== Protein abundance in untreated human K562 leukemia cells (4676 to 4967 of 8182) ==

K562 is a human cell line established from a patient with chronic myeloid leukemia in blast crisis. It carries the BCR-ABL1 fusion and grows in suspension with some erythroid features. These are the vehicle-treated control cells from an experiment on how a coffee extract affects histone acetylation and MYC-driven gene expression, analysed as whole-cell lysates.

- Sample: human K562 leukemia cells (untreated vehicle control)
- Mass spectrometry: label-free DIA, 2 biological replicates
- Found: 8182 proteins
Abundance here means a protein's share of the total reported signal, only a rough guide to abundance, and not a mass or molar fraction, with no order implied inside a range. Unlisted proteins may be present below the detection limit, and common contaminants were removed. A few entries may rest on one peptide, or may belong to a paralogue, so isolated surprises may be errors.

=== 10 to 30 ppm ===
- AASS Alpha-aminoadipic semialdehyde synthase, mitochondrial
- ACVR2B Activin receptor type-2B
- ADAM8 Disintegrin and metalloproteinase domain-containing protein 8
- AGO1 Protein argonaute-1
- AKAP8 A-kinase anchor protein 8
- AKTIP AKT-interacting protein
- ALDH4A1 Delta-1-pyrroline-5-carboxylate dehydrogenase, mitochondrial
- AMMECR1 Nuclear protein AMMECR1
- AMPD3 AMP deaminase 3
- APBA2 Amyloid-beta A4 precursor protein-binding family A member 2
- AQP3 Aquaporin-3
- AREG Amphiregulin
- ARHGAP35 Rho GTPase-activating protein 35
- ARHGAP39 Rho GTPase-activating protein 39
- ARHGEF11 Rho guanine nucleotide exchange factor 11
- ARID5B AT-rich interactive domain-containing protein 5B
- ARL1 ADP-ribosylation factor-like protein 1
- ARL14EP ARL14 effector protein
- ARNT Aryl hydrocarbon receptor nuclear translocator
- ARPC1A Actin-related protein 2/3 complex subunit 1A
- ARPC3 Actin-related protein 2/3 complex subunit 3
- ASPH Aspartyl/asparaginyl beta-hydroxylase
- ATE1 Arginyl-tRNA--protein transferase 1
- ATP5ME ATP synthase F(0) complex subunit e, mitochondrial
- AVL9 Late secretory pathway protein AVL9 homolog
- BAX Apoptosis regulator BAX
- BBX HMG box transcription factor BBX
- BCAM Basal cell adhesion molecule
- BCLAF3 BCLAF1 and THRAP3 family member 3
- BORCS5 BLOC-1-related complex subunit 5
- BPNT2 Golgi-resident adenosine 3',5'-bisphosphate 3'-phosphatase
- BRAT1 Integrator complex assembly factor BRAT1
- BSCL2 Seipin
- C17orf75 Protein Njmu-R1
- C1orf52 UPF0690 protein C1orf52
- CARNMT1 Carnosine N-methyltransferase
- CASP8AP2 CASP8-associated protein 2
- CCNH Cyclin-H
- CD46 Membrane cofactor protein
- CDC42BPB Serine/threonine-protein kinase MRCK beta
- CDC7 Cell division cycle 7-related protein kinase
- CDCA3 Cell division cycle-associated protein 3
- CDKAL1 Threonylcarbamoyladenosine tRNA methylthiotransferase
- CELF2 CUGBP Elav-like family member 2
- CEP131 Centrosomal protein of 131 kDa
- CEP85 Centrosomal protein of 85 kDa
- CES2 Cocaine esterase
- CFAP36 Cilia- and flagella-associated protein 36
- CHMP1A Charged multivesicular body protein 1a
- CHST14 Carbohydrate sulfotransferase 14
- CHTOP Chromatin target of PRMT1 protein
- CLEC16A Protein CLEC16A
- CNPY4 Protein canopy homolog 4
- COG3 Conserved oligomeric Golgi complex subunit 3
- COG4 Conserved oligomeric Golgi complex subunit 4
- COG6 Conserved oligomeric Golgi complex subunit 6
- CREB1 Cyclic AMP-responsive element-binding protein 1
- CRTC2 CREB-regulated transcription coactivator 2
- CRYBB1 Beta-crystallin B1
- CSNK1G3 Casein kinase I isoform gamma-3
- CT55 Cancer/testis antigen 55
- CUTC Copper homeostasis protein cutC homolog
- DAG1 Dystroglycan 1
- DCAF15 DDB1- and CUL4-associated factor 15
- DCTN6 Dynactin subunit 6
- DMAP1 DNA methyltransferase 1-associated protein 1
- DNA2 DNA replication ATP-dependent helicase/nuclease DNA2
- ECD Protein ecdysoneless homolog
- EDRF1 Erythroid differentiation-related factor 1
- EEIG2 EEIG family member 2
- ENDOD1 Endonuclease domain-containing 1 protein
- EPCAM Epithelial cell adhesion molecule
- ERMAP Erythroid membrane-associated protein
- ESCO2 N-acetyltransferase ESCO2
- EXOC3L2 Exocyst complex component 3-like protein 2
- EXTL2 Exostosin-like 2
- FADD FAS-associated death domain protein
- FAHD2A Oxaloacetate tautomerase FAHD2A, mitochondrial
- FAM111A Serine protease FAM111A
- FBXW2 F-box/WD repeat-containing protein 2
- FCSK L-fucose kinase
- FKBP14 Peptidyl-prolyl cis-trans isomerase FKBP14
- FLVCR1 Choline/ethanolamine transporter FLVCR1
- GALC Galactocerebrosidase
- GALNT11 Polypeptide N-acetylgalactosaminyltransferase 11
- GALT Galactose-1-phosphate uridylyltransferase
- GDAP1 Ganglioside-induced differentiation-associated protein 1
- GDAP2 Ganglioside-induced differentiation-associated protein 2
- GEMIN8 Gem-associated protein 8
- GGCX Vitamin K-dependent gamma-carboxylase
- GID4 Glucose-induced degradation protein 4 homolog
- GLA Alpha-galactosidase A
- GLRX5 Glutaredoxin-related protein 5, mitochondrial
- GPALPP1 GPALPP motifs-containing protein 1
- GPS2 G protein pathway suppressor 2
- HACD3 Very-long-chain (3R)-3-hydroxyacyl-CoA dehydratase 3
- HAUS4 HAUS augmin-like complex subunit 4
- HAUS7 HAUS augmin-like complex subunit 7
- HAUS8 HAUS augmin-like complex subunit 8
- HDAC4 Histone deacetylase 4
- HECTD3 E3 ubiquitin-protein ligase HECTD3
- HEPH Hephaestin
- HINT3 Adenosine 5'-monophosphoramidase HINT3
- HUS1 Checkpoint protein HUS1
- IFRD1 Interferon-related developmental regulator 1
- IFT22 Intraflagellar transport protein 22 homolog
- IFT88 Intraflagellar transport protein 88 homolog
- INVS Inversin
- IREB2 Iron-responsive element-binding protein 2
- IRF2BPL Probable E3 ubiquitin-protein ligase IRF2BPL
- IRF3 Interferon regulatory factor 3
- ITFG1 T-cell immunomodulatory protein
- ITGB3BP Centromere protein R
- ITPRID2 Protein ITPRID2
- KAT6A Histone acetyltransferase KAT6A
- KATNAL1 Katanin p60 ATPase-containing subunit A-like 1
- KCTD9 BTB/POZ domain-containing protein KCTD9
- KHDC4 KH homology domain-containing protein 4
- KIAA1586 E3 SUMO-protein ligase KIAA1586
- KIAA2013 Uncharacterized protein KIAA2013
- KLHDC3 Kelch domain-containing protein 3
- LPCAT4 Lysophospholipid acyltransferase LPCAT4
- LRCH1 Leucine-rich repeat and calponin homology domain-containing protein 1
- LRP1 Prolow-density lipoprotein receptor-related protein 1
- LRRCC1 Leucine-rich repeat and coiled-coil domain-containing protein 1
- LYN Tyrosine-protein kinase Lyn
- LYPLAL1 Lysophospholipase-like protein 1
- LZTR1 Leucine-zipper-like transcriptional regulator 1
- MAGEA2 Melanoma-associated antigen 2
- MAGEA9 Melanoma-associated antigen 9
- MAGI3 Membrane-associated guanylate kinase, WW and PDZ domain-containing protein 3
- MCTS1 Malignant T-cell-amplified sequence 1
- MECP2 Methyl-CpG-binding protein 2
- MED16 Mediator of RNA polymerase II transcription subunit 16
- METAP2 Methionine aminopeptidase 2
- METTL18 Histidine protein methyltransferase 1 homolog
- MICA MHC class I polypeptide-related sequence A
- MICALL1 MICAL-like protein 1
- MICU2 Calcium uptake protein 2, mitochondrial
- MIEN1 Migration and invasion enhancer 1
- MLH1 DNA mismatch repair protein Mlh1
- MLH3 DNA mismatch repair protein Mlh3
- MLKL Mixed lineage kinase domain-like protein
- MLXIP MLX-interacting protein
- MPHOSPH8 M-phase phosphoprotein 8
- MRI1 Methylthioribose-1-phosphate isomerase
- MRPS18A Large ribosomal subunit protein mL66
- MRPS7 Small ribosomal subunit protein uS7m
- MSL2 E3 ubiquitin-protein ligase MSL2
- MTCH2 Mitochondrial carrier homolog 2
- MTFR1L Mitochondrial fission regulator 1-like
- MTMR4 Phosphatidylinositol-3,5-bisphosphate 3-phosphatase MTMR4
- MTO1 5-taurinomethyluridine-[tRNA] synthase subunit MTO1, mitochondrial
- MTR Methionine synthase
- MTRFR Mitochondrial translation release factor in rescue
- MUL1 Mitochondrial ubiquitin ligase activator of NFKB 1
- MYO19 Unconventional myosin-XIX
- NAB2 NGFI-A-binding protein 2
- NAF1 H/ACA ribonucleoprotein complex non-core subunit NAF1
- NBR1 Next to BRCA1 gene 1 protein
- NCKIPSD NCK-interacting protein with SH3 domain
- NCOA4 Nuclear receptor coactivator 4
- NME2P1 Putative nucleoside diphosphate kinase
- NMU Neuromedin-U
- NPAT Protein NPAT
- NR2C2 Nuclear receptor subfamily 2 group C member 2
- NSMCE4A Non-structural maintenance of chromosomes element 4 homolog A
- NUMB Protein numb homolog
- OARD1 ADP-ribose glycohydrolase OARD1
- PARP2 Poly [ADP-ribose] polymerase 2
- PDCD2 Programmed cell death protein 2
- PDXP Chronophin
- PER3 Period circadian protein homolog 3
- PFDN6 Prefoldin subunit 6
- PGP Glycerol-3-phosphate phosphatase
- PHKA1 Phosphorylase b kinase regulatory subunit alpha, skeletal muscle isoform
- PIBF1 Progesterone-induced-blocking factor 1
- PIGN GPI ethanolamine phosphate transferase 1
- PIK3CA Phosphatidylinositol 4,5-bisphosphate 3-kinase catalytic subunit alpha isoform
- PKP4 Plakophilin-4
- PM20D2 Xaa-Arg dipeptidase
- POGZ Pogo transposable element with ZNF domain
- POLR3F DNA-directed RNA polymerase III subunit RPC6
- POT1 Protection of telomeres protein 1
- PPP1R3D Protein phosphatase 1 regulatory subunit 3D
- PRCC Proline-rich protein PRCC
- PRKAR1B cAMP-dependent protein kinase type I-beta regulatory subunit
- PRKX cAMP-dependent protein kinase catalytic subunit PRKX
- PRR3 Proline-rich protein 3
- PRSS57 Serine protease 57
- PTDSS1 Phosphatidylserine synthase 1
- PTPRJ Receptor-type tyrosine-protein phosphatase eta
- QDPR Dihydropteridine reductase
- QSOX1 Sulfhydryl oxidase 1
- RAB14 Ras-related protein Rab-14
- RAB27B Ras-related protein Rab-27B
- RALB Ras-related protein Ral-B
- RALGAPA1 Ral GTPase-activating protein subunit alpha-1
- RALGAPA2 Ral GTPase-activating protein subunit alpha-2
- RALGAPB Ral GTPase-activating protein subunit beta
- RANBP6 Ran-binding protein 6
- RAPGEF2 Rap guanine nucleotide exchange factor 2
- RASA4 Ras GTPase-activating protein 4
- RAVER2 Ribonucleoprotein PTB-binding 2
- RBM19 Probable RNA-binding protein 19
- RBPJ Recombining binding protein suppressor of hairless
- RGN Regucalcin
- RIDA 2-iminobutanoate/2-iminopropanoate deaminase
- RIOX1 Ribosomal oxygenase 1
- RIPK2 Receptor-interacting serine/threonine-protein kinase 2
- RIPOR1 Rho family-interacting cell polarization regulator 1
- RNF138 E3 ubiquitin-protein ligase RNF138
- RNF181 E3 ubiquitin-protein ligase RNF181
- RPP30 Ribonuclease P protein subunit p30
- SAMD1 Sterile alpha motif domain-containing protein 1
- SELENOO Protein adenylyltransferase SelO, mitochondrial
- SERPINE2 Glia-derived nexin
- SESN1 Sestrin-1
- SFR1 Swi5-dependent recombination DNA repair protein 1 homolog
- SGSM3 Small G protein signaling modulator 3
- SH3GLB1 Endophilin-B1
- SKA1 SKA complex subunit 1
- SLC19A1 Reduced folate transporter
- SLC23A2 Solute carrier family 23 member 2
- SLC38A1 Sodium-coupled neutral amino acid symporter 1
- SMG5 Nonsense-mediated mRNA decay factor SMG5
- SNCA Alpha-synuclein
- SNIP1 Smad nuclear-interacting protein 1
- SNX12 Sorting nexin-12
- SPECC1L Cytospin-A
- SPICE1 Spindle and centriole-associated protein 1
- SPIN1 Spindlin-1
- SRI Sorcin
- STARD3NL STARD3 N-terminal-like protein
- STIL SCL-interrupting locus protein
- STK38L Serine/threonine-protein kinase 38-like
- SUDS3 Sin3 histone deacetylase corepressor complex component SDS3
- SUPT4H1 Transcription elongation factor SPT4
- SUPT7L STAGA complex 65 subunit gamma
- SYNRG Synergin gamma
- SYTL4 Synaptotagmin-like protein 4
- TACC1 Transforming acidic coiled-coil-containing protein 1
- TAF8 Transcription initiation factor TFIID subunit 8
- TAOK1 Serine/threonine-protein kinase TAO1
- TBC1D10B TBC1 domain family member 10B
- TBC1D14 TBC1 domain family member 14
- TBC1D17 TBC1 domain family member 17
- TBL1X F-box-like/WD repeat-containing protein TBL1X
- TDP1 Tyrosyl-DNA phosphodiesterase 1
- TECR Very-long-chain enoyl-CoA reductase
- TEDC2 Tubulin epsilon and delta complex protein 2
- TENT4B Terminal nucleotidyltransferase 4B
- TESMIN Tesmin
- TFR2 Transferrin receptor protein 2
- TGIF2 Homeobox protein TGIF2
- TMED3 Transmembrane emp24 domain-containing protein 3
- TMEM106B Transmembrane protein 106B
- TNIP1 TNFAIP3-interacting protein 1
- TONSL Tonsoku-like protein
- TOR4A Torsin-4A
- TRAPPC12 Trafficking protein particle complex subunit 12
- TRAPPC13 Trafficking protein particle complex subunit 13
- TRAPPC9 Trafficking protein particle complex subunit 9
- TRMT61A tRNA (adenine(58)-N(1))-methyltransferase catalytic subunit TRMT61A
- TSR3 18S rRNA aminocarboxypropyltransferase
- TSSC4 U5 small nuclear ribonucleoprotein TSSC4
- TST Thiosulfate sulfurtransferase
- TTYH3 Protein tweety homolog 3
- UBE2G1 Ubiquitin-conjugating enzyme E2 G1
- UBE2Q1 Ubiquitin-conjugating enzyme E2 Q1
- UBL7 Ubiquitin-like protein 7
- UGT8 2-hydroxyacylsphingosine 1-beta-galactosyltransferase
- USP3 Ubiquitin carboxyl-terminal hydrolase 3
- VIPAS39 Spermatogenesis-defective protein 39 homolog
- VPS72 Vacuolar protein sorting-associated protein 72 homolog
- VTI1A Vesicle transport through interaction with t-SNAREs homolog 1A
- VWDE von Willebrand factor D and EGF domain-containing protein
- WASF1 Actin-binding protein WASF1
- WDFY3 WD repeat and FYVE domain-containing protein 3
- WDR20 WD repeat-containing protein 20
- WDR45 WD repeat domain phosphoinositide-interacting protein 4
- WNK2 Serine/threonine-protein kinase WNK2
- XPNPEP3 Xaa-Pro aminopeptidase 3
- YKT6 Synaptobrevin homolog YKT6
- ZBTB9 Zinc finger and BTB domain-containing protein 9
- ZHX1 Zinc fingers and homeoboxes protein 1
- ZNF280A Zinc finger protein 280A
- ZNF292 Zinc finger protein 292
- ZNF330 Zinc finger protein 330
- ZNF574 Zinc finger protein 574
- ZNF775 Zinc finger protein 775
- ZNF865 Zinc finger protein 865